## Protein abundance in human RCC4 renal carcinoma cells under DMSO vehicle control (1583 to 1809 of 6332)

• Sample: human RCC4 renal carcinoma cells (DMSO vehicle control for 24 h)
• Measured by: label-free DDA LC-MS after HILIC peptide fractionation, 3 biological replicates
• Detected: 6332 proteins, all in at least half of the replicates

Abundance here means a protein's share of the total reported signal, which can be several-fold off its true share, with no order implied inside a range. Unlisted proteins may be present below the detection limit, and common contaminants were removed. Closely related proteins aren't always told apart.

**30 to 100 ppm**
• AAK1 – AP2-associated protein kinase 1 [Q2M2I8]
• ACADM – Medium-chain specific acyl-CoA dehydrogenase, mitochondrial [P11310]
• ACBD3 – Golgi resident protein GCP60 [Q9H3P7]
• ACIN1 – Apoptotic chromatin condensation inducer in the nucleus [Q9UKV3]
• ACO1 – Cytoplasmic aconitate hydratase [P21399]
• ACOT2 – Acyl-coenzyme A thioesterase 2, mitochondrial [P49753]
• ACTR1B – Beta-centractin [P42025]
• ADA – Adenosine deaminase [P00813]
• ADISSP – Adipose-secreted signaling protein [Q9GZN8]
• AGK – Acylglycerol kinase, mitochondrial [Q53H12]
• AGO2 – Protein argonaute-2 [Q9UKV8]
• AHCYL1 – S-adenosylhomocysteine hydrolase-like protein 1 [O43865]
• AKR7A2 – Aflatoxin B1 aldehyde reductase member 2 [O43488]
• AP1B1 – AP-1 complex subunit beta-1 [Q10567]
• AP1G1 – AP-1 complex subunit gamma-1 [O43747]
• AP3B1 – AP-3 complex subunit beta-1 [O00203]
• API5 – Apoptosis inhibitor 5 [Q9BZZ5]
• ARHGEF12 – Rho guanine nucleotide exchange factor 12 [Q9NZN5]
• ASL – Argininosuccinate lyase [P04424]
• ATAD3A – ATPase family AAA domain-containing protein 3A [Q9NVI7]
• ATP5ME – ATP synthase F(0) complex subunit e, mitochondrial [P56385]
• ATP6V1E1 – V-type proton ATPase subunit E 1 [P36543]
• BABAM1 – BRISC and BRCA1-A complex member 1 [Q9NWV8]
• BAG6 – Large proline-rich protein BAG6 [P46379]
• BCAT2 – Branched-chain-amino-acid aminotransferase, mitochondrial [O15382]
• BLMH – Bleomycin hydrolase [Q13867]
• BZW1 – eIF5-mimic protein 2 [Q7L1Q6]
• CAMLG – Guided entry of tail-anchored proteins factor CAMLG [P49069]
• CARM1 – Histone-arginine methyltransferase CARM1 [Q86X55]
• CARS1 – Cysteine--tRNA ligase, cytoplasmic [P49589]
• CASK – Peripheral plasma membrane protein CASK [O14936]
• CASTOR1 – Cytosolic arginine sensor for mTORC1 subunit 1 [Q8WTX7]
• CBX1 – Chromobox protein homolog 1 [P83916]
• CDK6 – Cyclin-dependent kinase 6 [Q00534]
• CFAP20 – Cilia- and flagella-associated protein 20 [Q9Y6A4]
• CHD4 – Chromodomain-helicase-DNA-binding protein 4 [Q14839]
• CLIP1 – CAP-Gly domain-containing linker protein 1 [P30622]
• COPS3 – COP9 signalosome complex subunit 3 [Q9UNS2]
• CPPED1 – Serine/threonine-protein phosphatase CPPED1 [Q9BRF8]
• CRK – Adapter molecule crk [P46108]
• CWC15 – Spliceosome-associated protein CWC15 homolog [Q9P013]
• DNAH8 – Dynein axonemal heavy chain 8 [Q96JB1]
• DNAJA1 – DnaJ homolog subfamily A member 1 [P31689]
• DNAJB1 – DnaJ homolog subfamily B member 1 [P25685]
• DNAJB11 – DnaJ homolog subfamily B member 11 [Q9UBS4]
• DNAJC8 – DnaJ homolog subfamily C member 8 [O75937]
• DSG2 – Desmoglein-2 [Q14126]
• EGLN1 – Egl nine homolog 1 [Q9GZT9]
• EPHX1 – Epoxide hydrolase 1 [P07099]
• ERBIN – Erbin [Q96RT1]
• F11R – Junctional adhesion molecule A [Q9Y624]
• FAM107B – Protein FAM107B [Q9H098]
• FAM120A – Constitutive coactivator of PPAR-gamma-like protein 1 [Q9NZB2]
• FAU – Ubiquitin-like FUBI-ribosomal protein eS30 fusion protein [P62861]
• FCF1 – rRNA-processing protein FCF1 homolog [Q9Y324]
• FKBP2 – Peptidyl-prolyl cis-trans isomerase FKBP2 [P26885]
• FUBP3 – Far upstream element-binding protein 3 [Q96I24]
• GAK – Cyclin-G-associated kinase [O14976]
• GALNT2 – Polypeptide N-acetylgalactosaminyltransferase 2 [Q10471]
• GBA1 – Lysosomal acid glucosylceramidase [P04062]
• GIT1 – ARF GTPase-activating protein GIT1 [Q9Y2X7]
• GNA11 – Guanine nucleotide-binding protein subunit alpha-11 [P29992]
• GNA13 – Guanine nucleotide-binding protein subunit alpha-13 [Q14344]
• GNL2 – Nucleolar GTP-binding protein 2 [Q13823]
• GOLT1B – Vesicle transport protein GOT1B [Q9Y3E0]
• GPT2 – Alanine aminotransferase 2 [Q8TD30]
• GSDME – Gasdermin-E [O60443]
• HADH – Hydroxyacyl-coenzyme A dehydrogenase, mitochondrial [Q16836]
• HEBP2 – Heme-binding protein 2 [Q9Y5Z4]
• HEXA – Beta-hexosaminidase subunit alpha [P06865]
• HIBADH – 3-hydroxyisobutyrate dehydrogenase, mitochondrial [P31937]
• HMGB3 – High mobility group protein B3 [O15347]
• HMOX1 – Heme oxygenase 1 [P09601]
• HSBP1 – Heat shock factor-binding protein 1 [O75506]
• HSPG2 – Basement membrane-specific heparan sulfate proteoglycan core protein [P98160]
• IBTK – Inhibitor of Bruton tyrosine kinase [Q9P2D0]
• INF2 – Inverted formin-2 [Q27J81]
• IRS2 – Insulin receptor substrate 2 [Q9Y4H2]
• ISY1 – Pre-mRNA-splicing factor ISY1 homolog [Q9ULR0]
• KPNA6 – Importin subunit alpha-7 [O60684]
• KRR1 – KRR1 small subunit processome component homolog [Q13601]
• LAMTOR3 – Ragulator complex protein LAMTOR3 [Q9UHA4]
• LGALS3BP – Galectin-3-binding protein [Q08380]
• LIMS1 – LIM and senescent cell antigen-like-containing domain protein 1 [P48059]
• LPCAT1 – Lysophosphatidylcholine acyltransferase 1 [Q8NF37]
• LRP1 – Prolow-density lipoprotein receptor-related protein 1 [Q07954]
• LRRC47 – Leucine-rich repeat-containing protein 47 [Q8N1G4]
• LSM8 – U6 snRNA-associated Sm-like protein LSm8 [O95777]
• LUZP1 – Leucine zipper protein 1 [Q86V48]
• LYPLA1 – Acyl-protein thioesterase 1 [O75608]
• M6PR – Cation-dependent mannose-6-phosphate receptor [P20645]
• MAGED1 – Melanoma-associated antigen D1 [Q9Y5V3]
• MANF – Mesencephalic astrocyte-derived neurotrophic factor [P55145]
• MAP1S – Microtubule-associated protein 1S [Q66K74]
• MAP7D1 – MAP7 domain-containing protein 1 [Q3KQU3]
• MAPK14 – Mitogen-activated protein kinase 14 [Q16539]
• MGST3 – Glutathione S-transferase 3, mitochondrial [O14880]
• MICAL3 – [F-actin]-monooxygenase MICAL3 [Q7RTP6]
• MLF2 – Myeloid leukemia factor 2 [Q15773]
• MLYCD – Malonyl-CoA decarboxylase, mitochondrial [O95822]
• MOB1B – MOB kinase activator 1B [Q7L9L4]
• MPST – 3-mercaptopyruvate sulfurtransferase [P25325]
• MTAP – S-methyl-5'-thioadenosine phosphorylase [Q13126]
• MTOR – Serine/threonine-protein kinase mTOR [P42345]
• NAA10 – N-alpha-acetyltransferase 10 [P41227]
• NAGK – N-acetyl-D-glucosamine kinase [Q9UJ70]
• NCEH1 – Neutral cholesterol ester hydrolase 1 [Q6PIU2]
• NCOR1 – Nuclear receptor corepressor 1 [O75376]
• NCOR2 – Nuclear receptor corepressor 2 [Q9Y618]
• NCSTN – Nicastrin [Q92542]
• NDUFA5 – NADH dehydrogenase [ubiquinone] 1 alpha subcomplex subunit 5 [Q16718]
• NOB1 – RNA-binding protein NOB1 [Q9ULX3]
• NOL3 – Nucleolar protein 3 [O60936]
• NOMO1 – BOS complex subunit NOMO1 [Q15155]
• NPM3 – Nucleoplasmin-3 [O75607]
• NSA2 – Ribosome biogenesis protein NSA2 homolog [O95478]
• NT5DC1 – 5'-nucleotidase domain-containing protein 1 [Q5TFE4]
• NUCB1 – Nucleobindin-1 [Q02818]
• NUDCD2 – NudC domain-containing protein 2 [Q8WVJ2]
• NUP62 – Nuclear pore glycoprotein p62 [P37198]
• OSBP – Oxysterol-binding protein 1 [P22059]
• OSBPL9 – Oxysterol-binding protein-related protein 9 [Q96SU4]
• OXSR1 – Serine/threonine-protein kinase OSR1 [O95747]
• PCBP3 – Poly(rC)-binding protein 3 [P57721]
• PDCD10 – Programmed cell death protein 10 [Q9BUL8]
• PDHA1 – Pyruvate dehydrogenase E1 component subunit alpha, somatic form, mitochondrial [P08559]
• PDS5A – Sister chromatid cohesion protein PDS5 homolog A [Q29RF7]
• PDS5B – Sister chromatid cohesion protein PDS5 homolog B [Q9NTI5]
• PEX11B – Peroxisomal membrane protein 11B [O96011]
• PHYKPL – 5-phosphohydroxy-L-lysine phospho-lyase [Q8IUZ5]
• PIN1 – Peptidyl-prolyl cis-trans isomerase NIMA-interacting 1 [Q13526]
• PM20D2 – Xaa-Arg dipeptidase [Q8IYS1]
• PMM2 – Phosphomannomutase 2 [O15305]
• PMPCA – Mitochondrial-processing peptidase subunit alpha [Q10713]
• PNO1 – RNA-binding protein PNO1 [Q9NRX1]
• PODXL – Podocalyxin [O00592]
• POLR2E – DNA-directed RNA polymerases I, II, and III subunit RPABC1 [P19388]
• PPIH – Peptidyl-prolyl cis-trans isomerase H [O43447]
• PPP1R9A – Neurabin-1 [Q9ULJ8]
• PPP2R2A – Serine/threonine-protein phosphatase 2A 55 kDa regulatory subunit B alpha isoform [P63151]
• PPP6R1 – Serine/threonine-protein phosphatase 6 regulatory subunit 1 [Q9UPN7]
• PRKAA1 – 5'-AMP-activated protein kinase catalytic subunit alpha-1 [Q13131]
• PRKAR1A – cAMP-dependent protein kinase type I-alpha regulatory subunit [P10644]
• PRKCI – Protein kinase C iota type [P41743]
• PSMB4 – Proteasome subunit beta type-4 [P28070]
• PSMD14 – 26S proteasome non-ATPase regulatory subunit 14 [O00487]
• PUM3 – Pumilio homolog 3 [Q15397]
• PXN – Paxillin [P49023]
• PYGM – Glycogen phosphorylase, muscle form [P11217]
• QKI – KH domain-containing RNA-binding protein QKI [Q96PU8]
• RAB11FIP1 – Rab11 family-interacting protein 1 [Q6WKZ4]
• RAB13 – Ras-related protein Rab-13 [P51153]
• RAB34 – Ras-related protein Rab-34 [Q9BZG1]
• RAD23B – UV excision repair protein RAD23 homolog B [P54727]
• RBM15 – RNA-binding protein 15 [Q96T37]
• RBM22 – Pre-mRNA-splicing factor RBM22 [Q9NW64]
• RBM28 – RNA-binding protein 28 [Q9NW13]
• RBM34 – RNA-binding protein 34 [P42696]
• RCC1 – Regulator of chromosome condensation [P18754]
• RCN2 – Reticulocalbin-2 [Q14257]
• RIMOC1 – RAB7A-interacting MON1-CCZ1 complex subunit 1 [A6NDU8]
• RNGTT – mRNA-capping enzyme [O60942]
• RO60 – RNA-binding protein RO60 [P10155]
• RPA3 – Replication protein A 14 kDa subunit [P35244]
• RPF1 – Ribosome production factor 1 [Q9H9Y2]
• RRM1 – Ribonucleoside-diphosphate reductase large subunit [P23921]
• RTL8C – Retrotransposon Gag-like protein 8C [A6ZKI3]
• SCO1 – Protein SCO1 homolog, mitochondrial [O75880]
• SDHB – Succinate dehydrogenase [ubiquinone] iron-sulfur subunit, mitochondrial [P21912]
• SEC16A – Protein transport protein Sec16A [O15027]
• SEC23A – Protein transport protein Sec23A [Q15436]
• SEC23IP – SEC23-interacting protein [Q9Y6Y8]
• SEMA7A – Semaphorin-7A [O75326]
• SEPHS1 – Selenide, water dikinase 1 [P49903]
• SF3B4 – Splicing factor 3B subunit 4 [Q15427]
• SHTN1 – Shootin-1 [A0MZ66]
• SLC25A1 – Tricarboxylate transport protein, mitochondrial [P53007]
• SLC35B2 – Adenosine 3'-phospho 5'-phosphosulfate transporter 1 [Q8TB61]
• SLC35E1 – Solute carrier family 35 member E1 [Q96K37]
• SMAP – Small acidic protein [O00193]
• SMTN – Smoothelin [P53814]
• SNX12 – Sorting nexin-12 [Q9UMY4]
• SNX2 – Sorting nexin-2 [O60749]
• SNX8 – Sorting nexin-8 [Q9Y5X2]
• SPAG9 – C-Jun-amino-terminal kinase-interacting protein 4 [O60271]
• SPATS2L – SPATS2-like protein [Q9NUQ6]
• SPCS2 – Signal peptidase complex subunit 2 [Q15005]
• SRM – Spermidine synthase [P19623]
• SRSF11 – Serine/arginine-rich splicing factor 11 [Q05519]
• STRBP – Spermatid perinuclear RNA-binding protein [Q96SI9]
• SUPT5H – Transcription elongation factor SPT5 [O00267]
• SUPT6H – Transcription elongation factor SPT6 [Q7KZ85]
• SURF6 – Surfeit locus protein 6 [O75683]
• SYAP1 – Synapse-associated protein 1 [Q96A49]
• TAB2 – TGF-beta-activated kinase 1 and MAP3K7-binding protein 2 [Q9NYJ8]
• TBRG4 – FAST kinase domain-containing protein 4 [Q969Z0]
• TCEA1 – Transcription elongation factor A protein 1 [P23193]
• TGFBI – Transforming growth factor-beta-induced protein ig-h3 [Q15582]
• THOP1 – Thimet oligopeptidase [P52888]
• TJP2 – Tight junction protein 2 [Q9UDY2]
• TLK1 – Serine/threonine-protein kinase tousled-like 1 [Q9UKI8]
• TM9SF4 – Transmembrane 9 superfamily member 4 [Q92544]
• TMEM263 – Transmembrane protein 263 [Q8WUH6]
• TNS1 – Tensin-1 [Q9HBL0]
• TOMM22 – Mitochondrial import receptor subunit TOM22 homolog [Q9NS69]
• TRAPPC3 – Trafficking protein particle complex subunit 3 [O43617]
• TRIM16 – Tripartite motif-containing protein 16 [O95361]
• TRIO – Triple functional domain protein [O75962]
• TRIP11 – Thyroid receptor-interacting protein 11 [Q15643]
• TRIP13 – Pachytene checkpoint protein 2 homolog [Q15645]
• TSR1 – Pre-rRNA-processing protein TSR1 homolog [Q2NL82]
• TTC1 – Tetratricopeptide repeat protein 1 [Q99614]
• TUBGCP3 – Gamma-tubulin complex component 3 [Q96CW5]
• TWF2 – Twinfilin-2 [Q6IBS0]
• UBE2H – Ubiquitin-conjugating enzyme E2 H [P62256]
• UBE2M – NEDD8-conjugating enzyme Ubc12 [P61081]
• UBQLN4 – Ubiquilin-4 [Q9NRR5]
• UBR4 – E3 ubiquitin-protein ligase UBR4 [Q5T4S7]
• UFC1 – Ubiquitin-fold modifier-conjugating enzyme 1 [Q9Y3C8]
• USP14 – Ubiquitin carboxyl-terminal hydrolase 14 [P54578]
• USP7 – Ubiquitin carboxyl-terminal hydrolase 7 [Q93009]
• UTP20 – Small subunit processome component 20 homolog [O75691]
• VAPA – Vesicle-associated membrane protein-associated protein A [Q9P0L0]
• WARS1 – Tryptophan--tRNA ligase, cytoplasmic [P23381]
• WDR74 – WD repeat-containing protein 74 [Q6RFH5]
• WTAP – Pre-mRNA-splicing regulator WTAP [Q15007]
• YRDC – Threonylcarbamoyl-AMP synthase [Q86U90]